**PS 37:2**

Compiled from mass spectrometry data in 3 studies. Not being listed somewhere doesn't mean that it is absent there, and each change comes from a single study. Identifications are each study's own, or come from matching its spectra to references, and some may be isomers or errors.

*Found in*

  frontal cortex (Homo sapiens)  1 study
  kidney (Mus musculus)  1 study
  inguinal adipose tissue (Mus musculus)  1 study
  perigonadal adipose tissue (Mus musculus)  1 study

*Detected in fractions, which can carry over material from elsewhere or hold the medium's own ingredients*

  frontal cortex, extracellular vesicles (Homo sapiens)  1 study